== XCL1 – Lymphotactin in Homo sapiens ==

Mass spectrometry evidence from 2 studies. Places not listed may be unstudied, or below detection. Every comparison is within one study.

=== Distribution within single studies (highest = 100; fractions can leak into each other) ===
- TALL-104 cells 100, NALL-1 cells 17, A3 cells 16, REH cells 15, down to ALL-PO cells 12

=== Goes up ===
- chronic vs acute stimulation at day 6 — in vitro stimulated primary human T cells — 9-fold (n=3)
- chronic vs acute stimulation at day 8 — in vitro stimulated primary human T cells — 17-fold (n=3)